DHA

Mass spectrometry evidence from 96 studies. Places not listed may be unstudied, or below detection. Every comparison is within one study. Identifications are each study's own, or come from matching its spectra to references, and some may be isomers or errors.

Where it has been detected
  blood plasma (Homo sapiens) [20 studies]
  blood serum (Mus musculus) [9 studies]
  blood plasma (Mus musculus) [8 studies]
  blood serum (Homo sapiens) [7 studies]
  feces (Homo sapiens) [5 studies]
  cecal contents (Mus musculus) [4 studies]
  skeletal muscle (Bos taurus) [3 studies]
  lung (Mus musculus) [3 studies]
  feces (Mus musculus) [3 studies]
  brain (Mus musculus) [2 studies]
  bone marrow-derived macrophages (Mus musculus) [2 studies]
  skeletal muscle (Mus musculus) [2 studies]
  gastrocnemius muscle (Mus musculus) [2 studies]
  blood (Mus musculus) [2 studies]
  blood plasma (Rattus norvegicus) [2 studies]
  right ventricle (Rattus norvegicus) [2 studies]
  follicular fluid (Bos taurus) [1 study]
  corpus luteum (Bos taurus) [1 study]
  blood serum (Bos taurus) [1 study]
  MDCK cells (Canis lupus familiaris) [1 study]
  1771 cells (Canis lupus familiaris) [1 study]
  17CM98 cells (Canis lupus familiaris) [1 study]
  Abram cells (Canis lupus familiaris) [1 study]
  Angus cells (Canis lupus familiaris) [1 study]
  Bliley cells (Canis lupus familiaris) [1 study]
  CML10C2 cells (Canis lupus familiaris) [1 study]
  CML6M cells (Canis lupus familiaris) [1 study]
  CMT12 cells (Canis lupus familiaris) [1 study]
  CMT27 cells (Canis lupus familiaris) [1 study]
  CTAC cells (Canis lupus familiaris) [1 study]
  Cindy-HSA cells (Canis lupus familiaris) [1 study]
  DH82 cells (Canis lupus familiaris) [1 study]
  Den-HSA cells (Canis lupus familiaris) [1 study]
  Gracie cells (Canis lupus familiaris) [1 study]
  HMPOS cells (Canis lupus familiaris) [1 study]
  Kinsey cells (Canis lupus familiaris) [1 study]
  McKinley cells (Canis lupus familiaris) [1 study]
  Moresco cells (Canis lupus familiaris) [1 study]
  Nike cells (Canis lupus familiaris) [1 study]
  OS24 cells (Canis lupus familiaris) [1 study]
  OSA8 cells (Canis lupus familiaris) [1 study]
  PARKS cells (Canis lupus familiaris) [1 study]
  SB cells (Canis lupus familiaris) [1 study]
  STSA-1 cells (Canis lupus familiaris) [1 study]
  Tyler1 cells (Canis lupus familiaris) [1 study]
  Tyler2 cells (Canis lupus familiaris) [1 study]
  Yamane cells (Canis lupus familiaris) [1 study]
  larva (Danio rerio) [1 study]
  pancreas (Homo sapiens) [1 study]
  scalp (Homo sapiens) [1 study]
  skeletal muscle (Homo sapiens) [1 study]
  K562 cells (Homo sapiens) [1 study]
  iPSC-derived cardiomyocytes (Homo sapiens) [1 study]
  blood serum (Homo sapiens with Plasmodium falciparum) [1 study]
  liver (Homo sapiens) [1 study]
  fibroblasts (Homo sapiens) [1 study]
  melanoma xenograft tumor (Homo sapiens with Mus musculus) [1 study]
  fallopian tube epithelial cells (Homo sapiens) [1 study]
  ovarian cancer cells (Homo sapiens) [1 study]
  red blood cells (Homo sapiens) [1 study]
  HEK293 cells (Homo sapiens) [1 study]
  RAW264.7 cells (Mus musculus) [1 study]
  proximal small intestine (Mus musculus) [1 study]
  distal small intestine (Mus musculus) [1 study]
  peritoneal macrophages (Mus musculus) [1 study]
  hindbrain (Mus musculus) [1 study]
  spinal cord (Mus musculus) [1 study]
  soft tissue sarcoma (Mus musculus) [1 study]
  blood plasma (Mus musculus with Plasmodium chabaudi) [1 study]
  cecum (Mus musculus with Escherichia coli) [1 study]
  cecum (Mus musculus) [1 study]
  blood serum (Mus musculus with Toxoplasma gondii) [1 study]
  cultured kidney cells (Mus musculus) [1 study]
  heart (Mus musculus) [1 study]
  colon contents (Mus musculus) [1 study]
  brainstem (Mus musculus) [1 study]
  hippocampus (Mus musculus) [1 study]
  colon mucosa (Mus musculus) [1 study]
  proximal small intestine contents (Mus musculus) [1 study]
  mid small intestine contents (Mus musculus) [1 study]
  distal small intestine contents (Mus musculus) [1 study]
  colon (Mus musculus) [1 study]
  feces (Mus musculus with Limosilactobacillus reuteri) [1 study]
  red blood cells (Mus musculus) [1 study]
  cortex (Mus musculus) [1 study]
  lung (Rattus norvegicus) [1 study]
  kidney (Rattus norvegicus) [1 study]
  heart (Rattus norvegicus) [1 study]
  open ocean surface seawater (microbial community) [1 study]
  feces (microbial community with Homo sapiens) [1 study]

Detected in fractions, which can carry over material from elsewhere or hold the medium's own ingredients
  spinal cord, myelin (Mus musculus) [1 study]
  bone marrow-derived macrophages, culture medium (Mus musculus) [1 study]

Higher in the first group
  LCT-MCT ketogenic diet vs control diet, in plasma of mice bearing WM3000 human melanoma xenografts: 1.7× (n=12)
  long-chain triglyceride ketogenic diet vs control diet, in plasma of mice bearing WM3311 human melanoma xenografts: 1.5× (n=10)
  antibiotic cocktail vs normal drinking water, both exposed to air, in serum of adult male C57BL/6J mice: 1.5× (n=7)
  STZ plus high-fat diet (STAM) vs control at 7 weeks of age, in serum of male C57BL/6 STAM-model mice at 7 weeks of age: 1.7× (n=5)
  LPS priming and ATP stimulation vs untreated, in bone marrow-derived macrophages from mice, cultured with L929-conditioned medium: 16× (n=4)
  SACM (1%, 3 h) vs untreated, wild type, in supernatants of polarized bone marrow-derived macrophages from female mice (polarization phenotype not specified per column): 24× (n=4)
  SACM (1%, 3 h) vs untreated, wild type, in supernatants of polarized bone marrow-derived macrophages from male mice (polarization phenotype not specified per column): 28× (n=5)
  30 h after C. difficile challenge vs before challenge, in cecal content of cefoperazone-treated adult C57BL/6 mice: 10× (n=7)
  1000 nM methotrexate (24 h) vs vehicle, in human K562 cells: 5.7× (n=10)
  ozone (2 ppm, 3 h) vs room air in WT mice, in lungs of 10-week-old female WT C57BL/6J mice: 1.6× (n=8)
  ozone vs air, both on control water, in lung tissue of adult male C57BL/6J mice: 1.7× (n=8)
  long-chain triglyceride ketogenic diet vs control diet, in WM3000 human melanoma xenograft tumors in mice: 1.7× (n=12)
  long-chain triglyceride ketogenic diet vs control diet, in WM3311 human melanoma xenograft tumors in mice: 1.6× (n=9)
  LCT-MCT ketogenic diet vs control diet, in WM3311 human melanoma xenograft tumors in mice: 2.7× (n=9)
  high cholesterol/high fat diet vs normal diet, both wild type, in thioglycollate-elicited peritoneal macrophages of male mice: 2.1× (n=9)
  high cholesterol/high fat diet vs normal diet, both Ldlr knockout, in thioglycollate-elicited peritoneal macrophages of male mice: 1.9× (n=9)
  Ldlr knockout vs wild type, both on normal diet, in thioglycollate-elicited peritoneal macrophages of male mice: 1.8× (n=9)
  Ldlr knockout vs wild type, both on high cholesterol/high fat diet, in thioglycollate-elicited peritoneal macrophages of male mice: 1.6× (n=9)
  pasture-finished vs grain-finished, in cooked pectoralis profundus muscle of Black Angus cattle: 2.7× (n=18)

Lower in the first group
  JX06 vs no JX06, both LPS-primed and ATP-stimulated, in bone marrow-derived macrophages from mice, cultured with L929-conditioned medium: 2.4× (n=4)
  high-fat diet (placebo water) vs chow diet, in cecal contents of 129S1/SvImJ mice: 3.9× (n=4)
  high-fat diet (placebo water) vs chow diet, in cecal contents of 129S6/SvEvTac mice: 4.9× (n=4)
  vancomycin vs placebo, both on high-fat diet, in cecal contents of 129S1/SvImJ mice: 2.5× (n=4)
  Pla2g10 knockout vs wild type, both on high-fat diet, in colon of female mice: 3.1× (n=15)
  amoxicillin vs vehicle, in luminal contents of the distal small intestine of C57BL/6 mice: 2.3× (n=6)
  vegan diet vs omnivore diet, in stool of healthy adult volunteers: 2.7× (n=8)
  week 2 vs week 1 after diagnosis, in stool of people with primary Clostridioides difficile infection: 2.4× (n=46)
  week 4 vs week 1 after diagnosis, in stool of people with primary Clostridioides difficile infection: 4.6× (n=36)